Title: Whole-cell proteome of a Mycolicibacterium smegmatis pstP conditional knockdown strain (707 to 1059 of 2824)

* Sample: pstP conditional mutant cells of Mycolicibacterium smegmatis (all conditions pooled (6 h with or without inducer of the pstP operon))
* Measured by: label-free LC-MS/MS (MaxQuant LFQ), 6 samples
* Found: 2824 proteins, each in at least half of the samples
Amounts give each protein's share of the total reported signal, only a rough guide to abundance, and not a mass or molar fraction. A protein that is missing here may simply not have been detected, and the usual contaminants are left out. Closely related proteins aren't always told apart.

MSMEG_6213 (Catalase) [A0R5J4]: 210 ppm; tyrS (Tyrosine--tRNA ligase) [A0QYR4]: 210 ppm; mprA (Response regulator MprA) [A0R3I8]: 210 ppm; MSMEG_6454 (Luciferase-like domain-containing protein) [A0R679]: 210 ppm; MSMEG_0096 (Peroxisomal hydratase-dehydrogenase-epimerase) [A0QNM4]: 210 ppm; glmM (Phosphoglucosamine mutase) [A0QSQ1]: 210 ppm; hisF (Imidazole glycerol phosphate synthase subunit HisF) [A0QX87]: 210 ppm; MSMEG_2511 (Siderophore utilization protein) [A0QVB1]: 210 ppm; murF (UDP-N-acetylmuramoyl-tripeptide--D-alanyl-D-alanine ligase) [A0R020]: 210 ppm; MSMEG_2070 (Acyl-CoA dehydrogenase) [A0QU43]: 200 ppm; MSMEG_6585 (Acyl-CoA dehydrogenase) [A0R6K9]: 200 ppm; lysA (Diaminopimelate decarboxylase) [Q9X5M1]: 200 ppm; hflX (GTPase HflX) [A0QVY1]: 200 ppm.
MSMEG_1108 (Hydrolase, alpha/beta fold family protein) [A0QRG4]: 200 ppm; MSMEG_0909 (Acyl-ACP thioesterase superfamily protein) [A0QQX4]: 200 ppm; pyrH (Uridylate kinase) [A0QVD9]: 200 ppm; MSMEG_5725 (PLP-dependent aminotransferases) [A0R470]: 200 ppm; rpmG1 (Large ribosomal subunit protein bL33A) [A0QS39]: 200 ppm; ssb (Single-stranded DNA-binding protein) [Q9AFI5]: 200 ppm; ppp (Protein phosphatase 2C) [A0QNG5]: 200 ppm; MSMEG_1679 (Peptidase M20 domain-containing protein 2) [A0QT17]: 200 ppm; MSMEG_3505 (6-aminohexanoate-cyclic-dimer hydrolase) [A0QY21]: 200 ppm; MSMEG_1077 (Cell entry (Mce) related family protein) [A0QRD5]: 200 ppm; glmU (Bifunctional protein GlmU) [A0R3C7]: 200 ppm; MSMEG_3532 (Serine/threonine dehydratase family protein) [A0QY48]: 200 ppm; MSMEG_2376 (Uncharacterized protein) [A0QUY0]: 200 ppm.
MSMEG_2201 (MaoC-like dehydratase) [A0QUG7]: 200 ppm; argD (Acetylornithine aminotransferase) [A0QYS9]: 200 ppm; MSMEG_4272 (HesB/YadR/YfhF family protein) [A0R061]: 190 ppm; choD (Cholesterol oxidase ChoD) [A0QSU5]: 190 ppm; MSMEG_5513 (Serine/threonine-protein kinase PknE) [A0R3L2]: 190 ppm; lsr2 (Lsr2 protein) [A0R576]: 190 ppm; fadE36 (Acyl-CoA dehydrogenase FadE36) [A0R5W6]: 190 ppm; MSMEG_4307 (GTP cyclohydrolase 1 type 2 homolog) [A0R096]: 190 ppm; MSMEG_2394 (Cys/Met metabolism pyridoxal-phosphate-dependent enzyme) [A0QUZ6]: 190 ppm; MSMEG_2688 (Antibiotic biosynthesis monooxygenase) [A0QVT5]: 190 ppm; MSMEG_4303 (Methyltransferase) [A0R092]: 190 ppm; trpG (Anthranilate synthase component 2) [A0QNG0]: 190 ppm; MSMEG_3596 (ATPase) [A0QYB1]: 190 ppm.
serB (Phosphoserine phosphatase) [A0QRA0]: 190 ppm; MSMEG_1680 (Fimbrial assembly protein FimA) [A0QT18]: 190 ppm; MSMEG_5690 (Cyclase/dehydrase) [A0R435]: 190 ppm; argB (Acetylglutamate kinase) [A0QYT0]: 190 ppm; MSMEG_0131 (AMP-binding enzyme, putative) [A0QNQ9]: 190 ppm; fmt (Methionyl-tRNA formyltransferase) [A0QWU2]: 190 ppm; obg (GTPase Obg) [A0R149]: 190 ppm; MSMEG_1342 (UPF0336 protein MSMEG_1342) [A0QS42]: 190 ppm; adhB (Alcohol dehydrogenase B) [A0R4K5]: 190 ppm; MSMEG_1073 (Oxidoreductase, short-chain dehydrogenase/reductase family protein) [A0QRD2]: 190 ppm; rpe (Ribulose-phosphate 3-epimerase) [A0QWU4]: 190 ppm; MSMEG_5658 (Epoxide hydrolase) [A0R403]: 180 ppm; ksdD (3-oxosteroid 1-dehydrogenase) [A0R4S9]: 180 ppm.
MSMEG_2421 (OsmC family protein) [A0QV23]: 180 ppm; MSMEG_4907 (CysO-cysteine peptidase) [A0R1X4]: 180 ppm; MSMEG_0220 (Monoacylglycerol lipase) [A0QNZ7]: 180 ppm; echA17 (Enoyl-CoA hydratase EchA17) [A0QRA7]: 180 ppm; nfo (Endonuclease IV) [A0QS81]: 180 ppm; MSMEG_0366 (Uncharacterized protein) [A0QPE1]: 180 ppm; MSMEG_5064 (Malyl-CoA lyase) [A0R2C6]: 180 ppm; MSMEG_1794 (Dehydrogenase) [A0QTC7]: 180 ppm; MSMEG_3602 (Putative D-ribose ABC transporter ATP-binding protein) [A0QYB7]: 180 ppm; mshB (1D-myo-inositol 2-acetamido-2-deoxy-alpha-D-glucopyranoside deacetylase) [A0R2I7]: 180 ppm; MSMEG_5048 (Putative membrane protein) [A0R2B0]: 180 ppm; mca (Mycothiol S-conjugate amidase) [A0R2W9]: 180 ppm; MSMEG_1823 (TIGR03089 family protein) [A0QTF6]: 180 ppm.
MSMEG_0637 (FAD dependent oxidoreductase) [A0QQ59]: 180 ppm; MSMEG_1567 (Alpha/beta hydrolase family protein) [A0QSQ8]: 180 ppm; MSMEG_3457 (DoxD family protein/pyridine nucleotide-disulfide oxidoreductase) [A0QXX3]: 180 ppm; MSMEG_5736 (Cyclase/dehydrase) [A0R481]: 180 ppm; MSMEG_1975 (Amidohydrolase 2) [A0QTV1]: 180 ppm; rluB (Pseudouridine synthase) [A0QYQ1]: 180 ppm; MSMEG_3375 (Alcohol dehydrogenase) [A0QXP3]: 180 ppm; MSMEG_6725 (ABC transporter related protein) [A0R6Z5]: 170 ppm; pncB (Nicotinate phosphoribosyltransferase) [A0R1X8]: 170 ppm; MSMEG_4337 (Beta-lactamase) [A0R0C4]: 170 ppm; MSMEG_3422 (D-isomer specific 2-hydroxyacid dehydrogenase NAD-binding protein) [A0QXT8]: 170 ppm; nadA (Quinolinate synthase) [A0QX75]: 170 ppm; MSMEG_2648 (4-phosphopantetheinyl transferase) [A0QVP7]: 170 ppm.
MSMEG_0387 (Rmt2 protein) [A0QPG2]: 170 ppm; MSMEG_5873 (Conserved membrane protein) [A0R4L2]: 170 ppm; MSMEG_6191 (Putative endoribonuclease L-PSP family) [A0R5H3]: 170 ppm; MSMEG_5150 (Putative pterin-4-alpha-carbinolamine dehydratase) [A0R2K7]: 170 ppm; ribE (6,7-dimethyl-8-ribityllumazine synthase) [A0QWV1]: 170 ppm; ptsI (Phosphoenolpyruvate-protein phosphotransferase) [A0QNL6]: 170 ppm; nadE (Glutamine-dependent NAD(+) synthetase) [A0R143]: 170 ppm; MSMEG_5884 (3-hydroxyisobutyrate dehydrogenase family protein) [A0R4M2]: 170 ppm; MSMEG_3500 (UPF0246 protein) [A0QY16]: 170 ppm; MSMEG_5211 (Aminotransferase class-III) [A0R2R8]: 170 ppm; ku (Non-homologous end joining protein Ku) [A0R3S7]: 170 ppm; MSMEG_1193 (TROVE domain protein) [A0QRP7]: 170 ppm; pdxH (Pyridoxine/pyridoxamine 5'-phosphate oxidase) [A0R420]: 170 ppm.
MSMEG_5989 (PPE family protein) [A0R4X7]: 170 ppm; rnc (Ribonuclease 3) [A0QV20]: 170 ppm; otsA (Trehalose-6-phosphate synthase) [A0R4M9]: 160 ppm; nth (Endonuclease III) [A0R5G9]: 160 ppm; dat (4-amino-4-deoxychorismate lyase) [A0R4D5]: 160 ppm; MSMEG_3148 (DUF58 domain-containing protein) [A0QX25]: 160 ppm; cysA (Sulfate/thiosulfate import ATP-binding protein CysA) [A0R0W4]: 160 ppm; MSMEG_2667 (HpcH/HpaI aldolase/citrate lyase family protein, putative) [A0QVR7]: 160 ppm; MSMEG_2746 (Conserved hypothetical alanine and leucine rich protein) [A0QVZ0]: 160 ppm; mshD (Mycothiol acetyltransferase) [A4ZHT6]: 160 ppm; MSMEG_5430 (Retinol dehydrogenase 13) [A0R3D1]: 160 ppm; uvrB (UvrABC system protein B) [A0QYX0]: 160 ppm; argH (Argininosuccinate lyase) [A0QYS5]: 160 ppm.
MSMEG_5170 (Pyridoxamine 5-phosphate oxidase family protein) [A0R2M8]: 160 ppm; MSMEG_1475 (Luciferase-like domain-containing protein) [A0QSG9]: 160 ppm; MSMEG_3140 (ABC transporter ATP-binding protein, possibly in EF-3 subfamily protein) [A0QX17]: 160 ppm; ehuB (Ectoine/hydroxyectoine ABC transporter solute-binding protein) [A0R373]: 160 ppm; murA (UDP-N-acetylglucosamine 1-carboxyvinyltransferase) [A0R1Z6]: 160 ppm; msrA (Peptide methionine sulfoxide reductase MsrA) [A0R6A2]: 160 ppm; MSMEG_0071 (ESX-1 secretion-associated protein EspK) [A0QNK1]: 160 ppm; MSMEG_0877 (Dihydrodipicolinate synthase) [A0QQU1]: 160 ppm; MSMEG_0370 (Nuclease) [A0QPE5]: 160 ppm; MSMEG_0692 (Molecular chaperone) [A0QQB2]: 160 ppm; MSMEG_6215 (SIMPL domain-containing protein) [A0R5J6]: 160 ppm; purS (Phosphoribosylformylglycinamidine synthase subunit PurS) [A0R4H2]: 160 ppm; MSMEG_4999 (Bacterial extracellular solute-binding protein, family protein 5) [A0R261]: 160 ppm.
dnaE1 (DNA-directed DNA polymerase) [A0QX55]: 160 ppm; murG (UDP-N-acetylglucosamine--N-acetylmuramyl-(pentapeptide) pyrophosphoryl-undecaprenol N-acetylglucosamine transferase) [A0R016]: 160 ppm; secY (Protein translocase subunit SecY) [A0QSH7]: 160 ppm; MSMEG_5184 (Alpha-methylacyl-CoA racemase Mcr) [A0R2P2]: 160 ppm; MSMEG_1001 (Acetyltransferase, GNAT family) [A0QR65]: 160 ppm; rmlB (dTDP-glucose 4,6-dehydratase) [A0QSK6]: 160 ppm; fbpA (Antigen 85-C) [A0R624]: 160 ppm; MSMEG_4497 (PhoH family protein) [A0R0T1]: 160 ppm; MSMEG_5835 (KsdD-like steroid dehydrogenase MSMEG_5835) [A0R4H4]: 160 ppm; echA8 (Enoyl-CoA hydratase/isomerase) [A0R2Y5]: 160 ppm; MSMEG_1285 (SEC-C motif domain protein) [A0QRY7]: 160 ppm; hisB (Imidazoleglycerol-phosphate dehydratase) [A0QX83]: 160 ppm; dut (Deoxyuridine 5'-triphosphate nucleotidohydrolase) [A0QW08]: 150 ppm.
dnaX (DNA polymerase III gamma/tau subunit) [A0R5R6]: 150 ppm; MSMEG_0717 (Aldose 1-epimerase) [A0QQD7]: 150 ppm; glgC (Glucose-1-phosphate adenylyltransferase) [A0R2E1]: 150 ppm; MSMEG_1878 (S30AE family protein) [A0QTK6]: 150 ppm; MSMEG_2800 (NADPH-dependent FMN reductase) [A0QW43]: 150 ppm; MSMEG_0261 (p40 protein) [A0QP38]: 150 ppm; MSMEG_5903 (Oxidoreductase, short chain dehydrogenase/reductase family protein) [A0R4P1]: 150 ppm; MSMEG_3215 (ABC transporter, ATP-binding component) [A0QX91]: 150 ppm; MSMEG_5087 (Cytokinin riboside 5-monophosphate phosphoribohydrolase) [A0R2E9]: 150 ppm; MSMEG_2451 (HAD-superfamily protein hydrolase, subfamily protein IIA) [A0QV53]: 150 ppm; MSMEG_6595 (Glutamine ABC transporter, glutamine-binding periplasmic protein) [A0R6L9]: 150 ppm; MSMEG_5695 (Glutathione S-transferase) [A0R440]: 150 ppm; rbfA (Ribosome-binding factor A) [A0QVM8]: 150 ppm.
dxr (1-deoxy-D-xylulose 5-phosphate reductoisomerase) [A0QVH7]: 150 ppm; pcnB (Poly(A) polymerase PcnA) [A0R7I2]: 150 ppm; purF (Amidophosphoribosyltransferase) [A0R4E0]: 150 ppm; lepA (Elongation factor 4) [A0R0Y9]: 150 ppm; treZ (Malto-oligosyltrehalose trehalohydrolase) [A0QX61]: 150 ppm; MSMEG_1053 (Pyrrolo-quinoline quinone repeat domain-containing protein) [A0QRB3]: 150 ppm; pheA (Prephenate dehydratase) [A0R643]: 150 ppm; MSMEG_4688 (DSBA oxidoreductase) [A0R1B1]: 150 ppm; birA (Biotin-[acetyl-CoA-carboxylase] ligase) [A0QTF5]: 150 ppm; MSMEG_3641 (von Willebrand factor, type A) [A0QYF6]: 150 ppm; treS (Trehalose synthase/amylase TreS) [A0R6E0]: 150 ppm; MSMEG_5246 (NAD(P)H nitroreductase acg) [A0R2V4]: 150 ppm; dapE (Succinyl-diaminopimelate desuccinylase) [A0R2G4]: 150 ppm.
MSMEG_4302 (Adenylate cyclase, putative) [A0R091]: 150 ppm; MSMEG_6352 (DUF4334 domain-containing protein) [A0R5X9]: 150 ppm; MSMEG_3880 (Nitrilase/cyanide hydratase and apolipoprotein N-acyltransferase) [A0QZ33]: 140 ppm; ppm1 (Polyprenol monophosphomannose synthase) [A0QZ12]: 140 ppm; MSMEG_0020 (Periplasmic binding protein) [A0QNF2]: 140 ppm; ltaE (L-threonine aldolase, low-specificity) [A0R0N9]: 140 ppm; MSMEG_6309 (ABC amino acid transporter, ATP-binding component) [A0R5T8]: 140 ppm; rsbW (Putative anti-sigma regulatory factor, serine/threonine protein kinase) [A0QTD7]: 140 ppm; ureA (Urease subunit gamma) [A0QYE2]: 140 ppm; coaD (Phosphopantetheine adenylyltransferase) [A0QV16]: 140 ppm; MSMEG_2045 (Monoxygenase) [A0QU18]: 140 ppm; rbpA (RNA polymerase-binding protein RbpA) [A0QZ11]: 140 ppm; MSMEG_3580 (Antigen 85-C) [A0QY95]: 140 ppm.
ponA1 (Penicillin-binding protein 1A) [A0R7G2]: 140 ppm; MSMEG_1740 (Dehydrogenase/reductase SDR family protein member 4) [A0QT73]: 140 ppm; dehII (Haloacid dehalogenase, type II) [A0QXW6]: 140 ppm; MSMEG_0309 (Aldehyde dehydrogenase family protein) [A0QP86]: 140 ppm; cysD (Sulfate adenylyltransferase subunit 2) [A0R242]: 140 ppm; MSMEG_5053 (Short chain alcohol dehydrogenase) [A0R2B5]: 140 ppm; ethA (FAD-containing monooxygenase EthA) [A0R665]: 140 ppm; proB (Glutamate 5-kinase) [A0R148]: 140 ppm; derI2 (D-erythrulose-4-phosphate isomerase 2) [A0R757]: 140 ppm; prfA (Peptide chain release factor 1) [A0R214]: 140 ppm; MSMEG_3419 (Ferritin-like domain-containing protein) [A0QXT5]: 140 ppm; MSMEG_6485 (ATP binding protein) [A0R6B0]: 140 ppm; MSMEG_2416 (Cell division initiation protein) [A0QV18]: 140 ppm.
MSMEG_3605 (Sorbitol dehydrogenase) [A0QYC0]: 140 ppm; MSMEG_4322 (Uncharacterized protein) [A0R0A9]: 140 ppm, detected in 5 of 6; sigF (Alternate RNA polymerase sigma factor Sigf) [A0QTD8]: 140 ppm; rimP (Ribosome maturation factor RimP) [A0QVM3]: 140 ppm; MSMEG_3246 (Response regulator) [A0QXB9]: 140 ppm; fasR (HTH-type transcriptional activator FasR) [A0QTR3]: 140 ppm; MSMEG_4847 (Transcriptional regulator, TetR family) [A0R1R5]: 140 ppm; cobN (Cobaltochelatase, CobN subunit) [A0QZ17]: 140 ppm; MSMEG_0824 (KANL3/Tex30 alpha/beta hydrolase-like domain-containing protein) [A0QQP0]: 140 ppm; MSMEG_1515 (Two-component sensor histidine kinase) [A0QSK9]: 140 ppm; MSMEG_0737 (Dehydrogenase) [A0QQF5]: 140 ppm; MSMEG_3538 (Cyclopropane-fatty-acyl-phospholipid synthase 1) [A0QY53]: 140 ppm; MSMEG_4484 (Putative conserved transmembrane protein) [A0R0R8]: 140 ppm.
MSMEG_0775 (Beta-lactamase-like protein) [A0QQJ3]: 140 ppm; MSMEG_3636 (Ferric iron-binding periplasmic protein of ABC transporter) [A0QYF1]: 140 ppm; MSMEG_0923 (DUF2993 domain-containing protein) [A0QQY8]: 140 ppm; cysH (Adenosine 5'-phosphosulfate reductase) [A0R0W2]: 130 ppm; eccB1 (ESX-1 secretion system ATPase EccB1) [A0QNJ0]: 130 ppm; MSMEG_0970 (Phosphoglycerate mutase) [A0QR34]: 130 ppm; MSMEG_2799 (Phospho-2-dehydro-3-deoxyheptonate aldolase) [A0QW41]: 130 ppm; nagA (N-acetylglucosamine-6-phosphate deacetylase) [A0QU89]: 130 ppm; MSMEG_2529 (D-isomer specific 2-hydroxyacid dehydrogenase NAD-binding protein) [A0QVC8]: 130 ppm; MSMEG_6686 (Acyl CoA dehydrogenase) [A0R6V6]: 130 ppm; truB (tRNA pseudouridine synthase B) [A0QVP8]: 130 ppm; malQ (4-alpha-glucanotransferase) [A0QYI8]: 130 ppm; MSMEG_3437 (Putative esterase) [A0QXV3]: 130 ppm.
MSMEG_4330 (Short chain dehydrogenase) [A0R0B7]: 130 ppm; recD (RecBCD enzyme subunit RecD) [A0QS28]: 130 ppm; tmk (dTMP kinase) [A0QTK1]: 130 ppm; pknB (Serine/threonine-protein kinase PknB) [A0QNG1]: 130 ppm; rraA (Putative 4-hydroxy-4-methyl-2-oxoglutarate aldolase) [A0R664]: 130 ppm; MSMEG_0166 (GntR-family protein transcriptional regulator) [A0QNU4]: 130 ppm; kdc (Alpha-keto-acid decarboxylase) [A0R480]: 130 ppm; ppe68 (PPE family protein) [A0QNJ4]: 130 ppm; frc (Formyl-CoA:oxalate CoA-transferase) [A0QNT6]: 130 ppm; MSMEG_5571 (ABC transporter ATP-binding protein) [A0R3R8]: 130 ppm; mtf2 (Fatty-acid O-methyltransferase) [Q9RMN9]: 130 ppm; hemB (Delta-aminolevulinic acid dehydratase) [A0QR20]: 130 ppm; mmsB (3-hydroxyisobutyrate dehydrogenase) [A0QSJ0]: 130 ppm.
MSMEG_3595 (Uncharacterized protein) [A0QYB0]: 130 ppm; MSMEG_0862 (Molybdopterin biosynthesis protein MoeA) [A0QQS7]: 130 ppm; eccCb1 (ESX-1 secretion system protein EccCb1) [A0QNJ2]: 130 ppm; MSMEG_2766 (DUF3710 domain-containing protein) [A0QW09]: 130 ppm; lerK (L-erythrulose 1-kinase) [A0R758]: 130 ppm; MSMEG_3059 (Esterase) [A0QWT7]: 130 ppm; MSMEG_0203 (IS1096, tnpR protein) [A0QNY0]: 130 ppm; MSMEG_1782 (Oxidoreductase, short chain dehydrogenase/reductase family protein) [A0QTB6]: 130 ppm; folE (GTP cyclohydrolase 1) [A0R587]: 130 ppm; glnE (Bifunctional glutamine synthetase adenylyltransferase/adenylyl-removing enzyme) [A0R082]: 130 ppm; MSMEG_2225 (TetR family transcriptional regulator) [A0QUI9]: 130 ppm; MSMEG_0636 (SnoaL-like domain-containing protein) [A0QQ58]: 130 ppm; MSMEG_5126 (FO synthase) [A0R2I4]: 130 ppm.
MSMEG_2773 (Conserved alanine valine and glycine rich protein) [A0QW16]: 130 ppm; dnaA (Chromosomal replication initiator protein DnaA) [A0R7K1]: 130 ppm; MSMEG_6584 (Acyl-CoA dehydrogenase) [A0R6K8]: 120 ppm; MSMEG_3545 (Chitin-binding protein) [A0QY60]: 120 ppm; hybC (Hydrogenase-2, large subunit) [A0QUM7]: 120 ppm; MSMEG_4687 (Cytosine deaminase) [A0R1B0]: 120 ppm; MSMEG_4668 (Oxidoreductase alpha (Molybdopterin) subunit) [A0R193]: 120 ppm; MSMEG_2443 (DUF2469 family protein) [A0QV45]: 120 ppm; hpt (Hypoxanthine phosphoribosyltransferase) [A0R593]: 120 ppm; MSMEG_6038 (Acyl-CoA dehydrogenase, type 2, C-terminal domain protein) [A0R524]: 120 ppm; MSMEG_0899 (Prolyl oligopeptidase) [A0QQW4]: 120 ppm; fbaA (Fructose-bisphosphate aldolase) [A0QQH0]: 120 ppm; msrB (Methionine-R-sulfoxide reductase) [A0QW27]: 120 ppm.
accD3 (Acetyl-coenzyme a carboxylase carboxyl transferase) [A0R3Y8]: 120 ppm; MSMEG_3704 (3-alpha-hydroxysteroid dehydrogenase) [A0QYL7]: 120 ppm; MSMEG_4656 (Sugar ABC transporter ATP-binding protein) [A0R181]: 120 ppm; trkA [A0QW13]: 120 ppm; MSMEG_3663 (Oxidoreductase) [A0QYH8]: 120 ppm; MSMEG_3863 (Pyridoxamine 5-phosphate oxidase family protein) [A0QZ16]: 120 ppm; MSMEG_4698 (Thioesterase) [A0R1C1]: 120 ppm; MSMEG_3628 (ComA operon protein 2) [A0QYE3]: 120 ppm; MSMEG_4358 (D-beta-hydroxybutyrate dehydrogenase) [A0R0E5]: 120 ppm; MSMEG_0361 (Glycosyl hydrolase family protein 3) [A0QPD6]: 120 ppm; MSMEG_0740 (Glycoside hydrolase, family 76) [A0QQF8]: 120 ppm; MSMEG_5073 (Putative O-methyltransferase MSMEG_5073/MSMEI_4947) [A0R2D5]: 120 ppm; MSMEG_4187 (Cell envelope protein) [A0QZX8]: 120 ppm.
MSMEG_1039 (FEIII-dicitrate-binding periplasmic lipoprotein FecB) [A0QR99]: 120 ppm; MSMEG_0964 (Pyridoxamine 5-phosphate oxidase family protein) [A0QR28]: 120 ppm; MSMEG_4463 (CalR5 protein) [A0R0P8]: 120 ppm; wrbA (Flavodoxin/nitric oxide synthase) [A0QUX9]: 120 ppm; pdtaS (Sensor histidine kinase PdtaS) [A0QTP6]: 120 ppm; ppa (Inorganic pyrophosphatase) [A0R597]: 120 ppm; MSMEG_3380 (Pyridoxamine 5-phosphate oxidase-related FMN-binding protein) [A0QXP8]: 120 ppm; gpsA (Glycerol-3-phosphate dehydrogenase) [A0QUZ5]: 120 ppm; MSMEG_5685 (DNA-binding protein) [A0R430]: 120 ppm; MSMEG_3251 (Branched-chain amino acid ABC transporter ATP-binding protein) [A0QXC4]: 120 ppm; MSMEG_5592 (Luciferase-like domain-containing protein) [A0R3T9]: 120 ppm; rmlD (dTDP-4-dehydrorhamnose reductase) [A0QTF8]: 120 ppm; coaX (Type III pantothenate kinase) [A0R579]: 120 ppm.
MSMEG_2363 (Amino acid-binding ACT) [A0QUW8]: 120 ppm; MSMEG_3753 (HAD-superfamily hydrolase, subfamily IIA) [A0QYR2]: 120 ppm; MSMEG_1011 (Short chain dehydrogenase) [A0QR74]: 110 ppm; murE (UDP-N-acetylmuramoyl-L-alanyl-D-glutamate--2,6-diaminopimelate ligase) [A0R021]: 110 ppm; MSMEG_5005 (Lipoprotein LprC) [A0R269]: 110 ppm; ung (Uracil-DNA glycosylase) [A0QV01]: 110 ppm; hutH (Histidine ammonia-lyase) [A0QRN7]: 110 ppm; MSMEG_6906 (Alpha/beta hydrolase fold protein) [A0R7G7]: 110 ppm; uppS (Decaprenyl diphosphate synthase) [A0R0S4]: 110 ppm; MSMEG_2125 (Glycerol operon regulatory protein) [A0QU95]: 110 ppm; pepQ (Cytoplasmic peptidase PepQ) [A0QWR3]: 110 ppm; MSMEG_2900 (2-hydroxy-6-oxo-6-phenylhexa-2,4-dienoate hydrolase) [A0QWD3]: 110 ppm; MSMEG_5121 (Aminotransferase) [A0R2I0]: 110 ppm.
moeA1 (Molybdopterin biosynthesis protein MoeA 1) [A0R3H0]: 110 ppm; MSMEG_3768 (Macrolide-transport ATP-binding protein abc transporter) [A0QYS4]: 110 ppm; MSMEG_6597 (Hydrolase of the alpha/beta superfamily protein) [A0R6M1]: 110 ppm; MSMEG_2359 (Methionine synthase, vitamin-B12 independent) [A0QUW4]: 110 ppm; MSMEG_0551 (ABC nitrate/sulfonate/bicarbonate transporter, ATPase subunit) [A0QPX4]: 110 ppm; hemC (Porphobilinogen deaminase) [A0QR18]: 110 ppm; MSMEG_2932 (HIT family protein hydrolase) [A0QWG3]: 110 ppm; regX3 (Sensory transduction protein RegX3) [Q9F868]: 110 ppm; cmk (Cytidylate kinase) [A0QYQ0]: 110 ppm; ceoB (TrkA protein) [A0QW14]: 110 ppm; MSMEG_5478 (Hydroxypyruvate isomerase) [A0R3H8]: 110 ppm; MSMEG_1016 (NADPH-dependent FMN reductase) [A0QR79]: 110 ppm; gabT (4-aminobutyrate aminotransferase) [A0QWJ0]: 110 ppm.
MSMEG_1927 (Cobyrinic Acid a,c-diamide synthase) [A0QTQ5]: 110 ppm; MSMEG_4826 (Acyl-CoA dehydrogenase fadE1) [A0R1P4]: 110 ppm; MSMEG_1931 (Ferritin-like domain-containing protein) [A0QTQ9]: 110 ppm; MSMEG_2647 (Metallophosphoesterase) [A0QVP6]: 110 ppm; MSMEG_1703 (Amidohydrolase) [A0QT41]: 110 ppm; MSMEG_6073 (Uncharacterized tRNA/rRNA methyltransferase MSMEG_6073/MSMEI_5913) [A0R557]: 110 ppm; MSMEG_1055 (Hexapeptide transferase family protein) [A0QRB4]: 110 ppm; MSMEG_0435 (Allophanate hydrolase subunit 2) [A0QPL0]: 110 ppm; fbiB (Bifunctional F420 biosynthesis protein FbiB) [A0QTG1]: 110 ppm; secF (Protein-export membrane protein SecF) [A0QWJ3]: 110 ppm; MSMEG_5702 (Molybdenum cofactor synthesis domain protein) [A0R447]: 110 ppm; MSMEG_2826 (PIN like domain-containing protein) [A0QW62]: 110 ppm; pmmB (Phosphoglucomutase/phosphomannomutase) [A0QT33]: 110 ppm.
MSMEG_4664 (IolD protein) [A0R189]: 110 ppm; MSMEG_6752 (Glucanase) [A0R722]: 110 ppm; MSMEG_3883 (5-3 exonuclease) [A0QZ36]: 110 ppm; MSMEG_0365 (DUF1023 domain-containing protein) [A0QPE0]: 110 ppm; pta (Phosphate acetyltransferase) [A0QQK0]: 110 ppm; nagB (Glucosamine-6-phosphate deaminase) [A0QU88]: 110 ppm; murC (UDP-N-acetylmuramate--L-alanine ligase) [A0R015]: 110 ppm; MSMEG_3667 (Carboxylic ester hydrolase) [A0QYI2]: 110 ppm; MSMEG_6935 (N-acetylmuramoyl-L-alanine amidase) [A0R7J1]: 110 ppm; MSMEG_3514 (Uncharacterized protein) [A0QY30]: 110 ppm; MSMEG_5650 (AMP-dependent synthetase and ligase) [A0R3Z5]: 110 ppm; pyrB (Aspartate carbamoyltransferase catalytic subunit) [A0QWS1]: 110 ppm; MSMEG_1812 (Acetyl-/propionyl-coenzyme A carboxylase AccE5) [A0QTE6]: 110 ppm.
MSMEG_1981 (Deazaflavin-dependent nitroreductase family protein) [A0QTV7]: 110 ppm; soj (SpoOJ regulator protein) [A0QYQ4]: 110 ppm; MSMEG_0356 (Acetyltransferase) [A0QPD1]: 110 ppm; MSMEG_0641 (Binding-protein-dependent transport systems inner membrane component) [A0QQ63]: 110 ppm; pcrA (DNA helicase) [A0R3N3]: 100 ppm; MSMEG_5250 (CalR9 protein) [A0R2V8]: 100 ppm; MSMEG_2350 (Probable S-adenosylmethionine-dependent methyltransferase MSMEG_2350/MSMEI_2290) [A0QUV5]: 100 ppm; MSMEG_2820 (Uncharacterized protein) [A0QW60]: 100 ppm; metE (5-methyltetrahydropteroyltriglutamate--homocysteine methyltransferase) [A0R6Q9]: 100 ppm; MSMEG_1247 (DUF3320 domain-containing protein) [A0QRV0]: 100 ppm; MSMEG_4686 (Putative oxidoreductase YdbC) [A0R1A8]: 100 ppm; MSMEG_1704 (ABC transporter) [A0QT42]: 100 ppm; MSMEG_0409 (Condensation domain protein) [A0QPI4]: 100 ppm.
MSMEG_5691 (DUF3027 domain-containing protein) [A0R436]: 100 ppm; nusB (Transcription antitermination protein NusB) [A0QWR5]: 100 ppm; MSMEG_0946 (NAD dependent epimerase/dehydratase family protein) [A0QR11]: 100 ppm; MSMEG_5017 (Lipoprotein) [A0R280]: 100 ppm; coaBC (Coenzyme A biosynthesis bifunctional protein CoaBC) [A0QWT2]: 100 ppm; MSMEG_6783 (Integral membrane protein) [A0R753]: 100 ppm; MSMEG_0270 (Aminoglycoside phosphotransferase) [A0QP47]: 100 ppm; MSMEG_1260 (Uncharacterized protein) [A0QRW3]: 100 ppm; MSMEG_5885 (Short chain dehydrogenase) [A0R4M3]: 100 ppm; MSMEG_6307 (Glutamine-binding periplasmic protein/glutamine transport system permease protein) [A0R5T7]: 100 ppm; lexA (LexA repressor) [A0QVY5]: 100 ppm; MSMEG_6929 (Integral membrane protein MviN) [A0R7I5]: 100 ppm; ectB (Diaminobutyrate--2-oxoglutarate aminotransferase) [A0QZ52]: 100 ppm.
MSMEG_2786 (Hydrolase, alpha/beta fold family protein) [A0QW29]: 100 ppm; MSMEG_5568 (Clavaldehyde dehydrogenase) [A0R3R5]: 99 ppm.